Title: ATP-binding component of a transport system (ybiT), Pseudomonas putida

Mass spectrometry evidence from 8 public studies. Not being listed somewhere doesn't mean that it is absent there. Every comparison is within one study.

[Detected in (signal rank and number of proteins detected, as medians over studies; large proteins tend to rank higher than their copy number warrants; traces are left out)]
• cultured cells; no. 1200 of 2100 (7 studies, 470 to 1500)

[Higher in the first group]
• engineered Pseudomonas putida KT2440 strain grown in M9 minimal medium | L-malate added to D-alanine vs D-alanine alone | 3.7× (n=3)
• engineered Pseudomonas putida KT2440 strain grown in M9 minimal medium | p-coumarate added to D-alanine and L-malate vs D-alanine and L-malate alone | 1.9× (n=3)

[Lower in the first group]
• Pseudomonas putida KT2440 CRISPRi strains engineered for isoprenol production | CRISPRi PP_0368+PP_0528+PP_0812 vs control strain | 1.9× (n=3)
• Pseudomonas putida KT2440 CRISPRi strains engineered for isoprenol production | CRISPRi PP_0368+PP_0751+PP_0812+PP_0815 vs control strain | 1.9× (n=3)
• Pseudomonas putida KT2440 CRISPRi strains engineered for isoprenol production | CRISPRi PP_0368+PP_0751+PP_0812 vs control strain | 1.6× (n=3)
• Pseudomonas putida KT2440 CRISPRi strains engineered for isoprenol production | CRISPRi PP_0368+PP_0751+PP_0813 vs control strain | 1.6× (n=3); this study has 9 more such comparisons
• Pseudomonas putida KT2440 cells in early exponential growth | 30 mM NaF vs no NaF in PP_3125 deletion | 2.2× (n=3)
• Pseudomonas putida KT2440 cells in early exponential growth | 0.2 mM NaF vs no NaF in crcB deletion | 1.8× (n=3)

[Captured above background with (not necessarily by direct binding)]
• Pseudomonas putida KT2440 cells labeled in situ and enriched on streptavidin | PQQ8 probe vs native PQQ | 2× (n=4)
• Pseudomonas putida KT2440 cells labeled in situ and enriched on streptavidin | PQQ2 probe vs native PQQ | 4.2× (n=4)
• Pseudomonas putida KT2440 cells labeled in situ and enriched on streptavidin | PQQ4 probe vs native PQQ | 3.2× (n=4)